Protein content of wild-type mouse kidney (1 to 333 of 6665)

Whole kidneys from wild-type mice were lysed in detergent and their proteins measured by label-free data-independent mass spectrometry. These animals were the controls for mice lacking Mfap2, a small extracellular matrix protein that associates with fibrillin microfibrils and is made mainly by kidney fibroblasts and pericytes.

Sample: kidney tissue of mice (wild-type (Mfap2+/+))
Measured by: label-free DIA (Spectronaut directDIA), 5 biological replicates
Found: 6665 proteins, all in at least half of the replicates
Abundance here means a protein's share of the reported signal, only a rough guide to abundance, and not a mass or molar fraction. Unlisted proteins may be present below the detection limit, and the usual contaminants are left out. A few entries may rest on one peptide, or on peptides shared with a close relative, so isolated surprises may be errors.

symbol	protein id	amount (%)
Hbb-b1	P02088	1.2
Actb	P60710	0.97
Hba	P01942	0.92
Atp5f1a	Q03265	0.87
Atp5f1b	P56480	0.8
Gapdh	P16858	0.76
Tuba1b	P05213	0.68
Alb	P07724	0.61
Ass1	P16460	0.58
Prdx5	P99029	0.57
Mdh1	P14152	0.57
Rps27a	P62983	0.55
Acsm2	Q8K0L3	0.53
Fbp1	Q9QXD6	0.5
Ehhadh	Q9DBM2	0.49
Atp5pd	Q9DCX2	0.48
Aldob	Q91Y97	0.45
Atp1a1	Q8VDN2	0.45
Eef1a1	P10126	0.44
Etfb	Q9DCW4	0.42
Tubb4b	P68372	0.41
Slc25a5	P51881	0.41
Akr1a1	Q9JII6	0.4
Acy3	Q91XE4	0.4
Pgk1	P09411	0.39
Cox7a2	P48771	0.38
Cat	P24270	0.38
Acadm	P45952	0.37
Idh1	O88844	0.37
Pc	Q05920	0.37
Aco2	Q99KI0	0.37
Hspa8	P63017	0.34
Ldhb	P16125	0.33
Nme2	Q01768	0.32
Mdh2	P08249	0.32
Sord	Q64442	0.32
Hspd1	P63038	0.31
Ldha	P06151	0.3
Ca2	P00920	0.3
Fgb	Q8K0E8	0.3
Uqcrh	P99028	0.3
Hspe1	Q64433	0.3
Slc25a3	Q8VEM8	0.29
Aldoa	P05064	0.29
Hsp90ab1	P11499	0.29
Prdx1	P35700	0.27
Pkm	P52480	0.27
Atp5mg	Q9CPQ8	0.26
Slc27a2	O35488	0.26
Tmtc4	Q8BG19	0.25
Scp2	P32020	0.25
Got2	P05202	0.25
Keg1	Q9DCY0	0.24
Pdha1	P35486	0.24
Cyp4b1	Q64462	0.24
Acox1	Q9R0H0	0.24
Sod2	P09671	0.24
Glud1	P26443	0.24
Etfa	Q99LC5	0.23
Acat1	Q8QZT1	0.22
Rida	P52760	0.22
Cyc1	Q9D0M3	0.22
Atp5f1d	Q9D3D9	0.22
Aldh6a1	Q9EQ20	0.21
Gstm1	P10649	0.21
Cfl1	P18760	0.21
Uqcrc2	Q9DB77	0.2
Tpi1	P17751	0.2
Slc25a4	P48962	0.2
Mup17	B5X0G2	0.2
Akr1b1	P45376	0.2
Adam12	Q61824	0.2
Fah	P35505	0.19
Atp5mf	P56135	0.19
Cryz	P47199	0.19
Tuba4a	P68368	0.19
Serpina3k	P07759	0.19
Hadh	Q61425	0.18
Oxct1	Q9D0K2	0.18
Ppia	P17742	0.18
Eno1	P17182	0.18
Dlst	Q9D2G2	0.18
Hspa9	P38647	0.18
Sdha	Q8K2B3	0.18
H1-4	P43274	0.17
Idh2	P54071	0.17
Acaa2	Q8BWT1	0.17
Atp1b1	P14094	0.17
Cycs	P62897	0.17
Atp5pf	P97450	0.17
Cs	Q9CZU6	0.17
Pecr	Q99MZ7	0.17
Gpx1	P11352	0.17
Uqcrfs1	Q9CR68	0.17
Pck1	Q9Z2V4	0.16
Dld	O08749	0.16
Pebp1	P70296	0.16
Sfxn5	Q925N0	0.16
Apoa1	Q00623	0.16
Sod1	P08228	0.16
Cox5b	P19536	0.16
Ephx2	P34914	0.15
Sult1d1	Q3UZZ6	0.15
Acsm1	Q91VA0	0.15
Atp5f1c	Q91VR2	0.15
Ggt1	Q60928	0.15
Suclg2	Q9Z2I8	0.15
Cox6c	Q9CPQ1	0.15
Amacr	O09174	0.15
Adh1	P00329	0.15
Inmt	P40936	0.15
Arhgdia	Q99PT1	0.14
Hibadh	Q99L13	0.14
Aldh1l1	Q8R0Y6	0.14
Pdzk1	Q9JIL4	0.14
H1-3	P43277	0.14
Selenbp1	P17563	0.14
Vil1	Q62468	0.14
Lactb2	Q99KR3	0.14
Ces1f	Q91WU0	0.14
Calm1/Calm2/Calm3	P0DP26	0.14
Serpina3m	Q03734	0.14
Ndufv1	Q91YT0	0.14
Ugt1a7	Q6ZQM8	0.14
Anxa5	P48036	0.13
Park7	Q99LX0	0.13
Hsp90b1	P08113	0.13
Hadhb	Q99JY0	0.13
Cltc	Q68FD5	0.13
Nup85	Q8R480	0.13
Mpc2	Q9D023	0.13
Pfn1	P62962	0.13
Akr1c21	Q91WR5	0.13
S100g	P97816	0.13
Pdia3	P27773	0.13
Aspscr1	Q8VBT9	0.13
Cdh16	O88338	0.13
Hspa5	P20029	0.13
Ivd	Q9JHI5	0.13
Ezr	P26040	0.12
Phb1	P67778	0.12
Ndufa8	Q9DCJ5	0.12
Tufm	Q8BFR5	0.12
Calr	P14211	0.12
Fxyd2	Q04646	0.12
Fga	E9PV24	0.12
Lrp2	A2ARV4	0.12
Eef2	P58252	0.12
Hsd17b4	P51660	0.12
Nherf1	P70441	0.12
Sdhb	Q9CQA3	0.12
Acot1	O55137	0.11
Nudt19	P11930	0.11
Lap3	Q9CPY7	0.11
Hint1	P70349	0.11
Echs1	Q8BH95	0.11
Crot	Q9DC50	0.11
Tagln2	Q9WVA4	0.11
Ndufb11	O09111	0.11
Sucla2	Q9Z2I9	0.11
Tpm3	P21107	0.11
Uqcrc1	Q9CZ13	0.11
H2ac4/H2ac6/H2ac7/…	C0HKE1	0.11
Rps3	P62908	0.11
Aldh9a1	Q9JLJ2	0.11
Fh	P97807	0.11
Aldh8a1	Q8BH00	0.11
Decr1	Q9CQ62	0.11
Tf	Q921I1	0.1
Pzp	Q61838	0.1
Ndufs4	Q9CXZ1	0.1
Vdac1	Q60932	0.1
Acot13	Q9CQR4	0.1
Ndrg1	Q62433	0.1
Cryl1	Q99KP3	0.1
Pter	Q60866	0.1
Cda	P56389	0.1
Cpt2	P52825	0.1
Ywhaz	P63101	0.1
Acadl	P51174	0.099
Eci3	Q78JN3	0.099
Ndufs1	Q91VD9	0.098
Mep1a	P28825	0.098
Etfdh	Q921G7	0.097
Acads	Q07417	0.097
Tkfc	Q8VC30	0.097
Pgam1	Q9DBJ1	0.097
Ak2	Q9WTP6	0.097
Psap	Q61207	0.095
Got1	P05201	0.095
Eif4a1	P60843	0.095
Dbi	P31786	0.094
Calb1	P12658	0.093
Ldhd	Q7TNG8	0.093
P4hb	P09103	0.093
Vcp	Q01853	0.093
Hp	Q61646	0.092
Ak4	Q9WUR9	0.092
Atp5me	Q06185	0.091
Sardh	Q99LB7	0.091
Aldh2	P47738	0.091
Mtatp8	P03930	0.09
Gatd3	Q9D172	0.09
Slc5a2	Q923I7	0.089
Dstn	Q9R0P5	0.089
Pipox	Q9D826	0.089
Hspa1b/Hspa1a	P17879	0.088
Acadvl	P50544	0.088
Actg1	P63260	0.087
Dbt	P53395	0.087
Txn	P10639	0.087
Aldh1a2	Q62148	0.087
Prdx3	P20108	0.087
Dpep1	P31428	0.086
Letm1	Q9Z2I0	0.086
Ywhag	P61982	0.086
Nit2	Q9JHW2	0.085
Ahcy	P50247	0.085
Dlat	Q8BMF4	0.085
Abat	P61922	0.085
Pgd	Q9DCD0	0.084
Bphl	Q8R164	0.084
Cndp2	Q9D1A2	0.084
H3c1/H3c2	P68433	0.084
Esd	Q9R0P3	0.083
Pccb	Q99MN9	0.083
Gm2a	Q60648	0.083
Rps2	P25444	0.083
Fabp4	P04117	0.083
Grhpr	Q91Z53	0.082
Scin	Q60604	0.082
Hadha	Q8BMS1	0.082
Rab11b	P46638	0.082
Mthfd1	Q922D8	0.082
Pah	P16331	0.082
Galm	Q8K157	0.081
Rpsa	P14206	0.08
Akr7a2	Q8CG76	0.08
Acsm3	Q3UNX5	0.08
Anpep	P97449	0.08
Slc25a13	Q9QXX4	0.08
Cryzl2	Q3UNZ8	0.079
Gk	Q64516	0.079
Ces2c	Q91WG0	0.079
Hnrnpk	P61979	0.079
Pcca	Q91ZA3	0.078
Serpina1b	P22599	0.078
Cct8	P42932	0.078
Qdpr	Q8BVI4	0.077
Atp6v1b2	P62814	0.076
Canx	P35564	0.076
Rpl4	Q9D8E6	0.076
Fkbp1a	P26883	0.075
Eci1	P42125	0.075
Ndufa9	Q9DC69	0.075
Ddah1	Q9CWS0	0.075
Idh3a	Q9D6R2	0.075
Atp6v1a	P50516	0.075
Hpx	Q91X72	0.075
Cyb5r3	Q9DCN2	0.075
Echdc2	Q3TLP5	0.074
Ywhae	P62259	0.074
Msn	P26041	0.074
Rpl22	P67984	0.074
Tpm4	Q6IRU2	0.074
Rpl18	P35980	0.074
Glyat	Q91XE0	0.074
Vdac2	Q60930	0.074
Uqcr10	Q8R1I1	0.073
Ptms	Q9D0J8	0.073
Ethe1	Q9DCM0	0.072
Serpina3n	Q91WP6	0.072
Chchd5	Q9CQP3	0.072
Ank3	G5E8K5	0.071
Pls3	Q99K51	0.071
Mup3	P04939	0.071
Rpl17	Q9CPR4	0.07
Ptma	P26350	0.07
Gcdh	Q60759	0.07
Anapc2	Q8BZQ7	0.069
Sptan1	P16546	0.069
Me1	P06801	0.069
Rps5	P97461	0.069
Ctsd	P18242	0.069
Prrc2a	Q7TSC1	0.069
Cyb5a	P56395	0.069
Mep1b	Q61847	0.068
Phb2	O35129	0.068
Aldh4a1	Q8CHT0	0.068
Sqor	Q9R112	0.068
Ywhaq	P68254	0.068
Flna	Q8BTM8	0.068
Comt	O88587	0.067
Gss	P51855	0.067
Ndufs3	Q9DCT2	0.067
Rab7a	P51150	0.067
Cisd1	Q91WS0	0.067
Lyplal1	Q3UFF7	0.066
Immt	Q8CAQ8	0.066
Gpd1	P13707	0.066
Hoga1	Q9DCU9	0.066
Gstz1	Q9WVL0	0.066
Rps18	P62270	0.066
Vim	P20152	0.066
Itgb1	P09055	0.066
Actn1	Q7TPR4	0.065
Msra	Q9D6Y7	0.065
Prdx6	O08709	0.065
Mtco2	P00405	0.065
Chdh	Q8BJ64	0.065
Rps8	P62242	0.065
Dao	P18894	0.064
Acot2	Q9QYR9	0.064
Acad10	Q8K370	0.064
Hnrnpa2b1	O88569	0.064
Vcl	Q64727	0.064
Acaa1a	Q921H8	0.064
Serpinc1	P32261	0.064
Aco1	P28271	0.063
Aldh1b1	Q9CZS1	0.063
Asl	Q91YI0	0.062
Gsn	P13020	0.062
Rplp2	P99027	0.062
Tkt	P40142	0.061
Ndufa4	Q62425	0.061
Slc25a11	Q9CR62	0.061
Dhrs4	Q99LB2	0.061
Hmgb1	P63158	0.061
Shmt2	Q9CZN7	0.061
Cox5a	P12787	0.06
Ndufv2	Q9D6J6	0.06
Eef1b	O70251	0.06
Lsm3	P62311	0.06

Prominent among the most abundant proteins are those typical of the proximal tubule, such as gluconeogenic and fructose-handling enzymes (Fbp1, Aldob), fatty-acid and acyl-CoA metabolism (Acsm2, Ehhadh, Slc27a2), Ass1 and Acy3, together with mitochondrial ATP synthase subunits. Haemoglobin, albumin and fibrinogen rank high, reflecting blood retained in the tissue.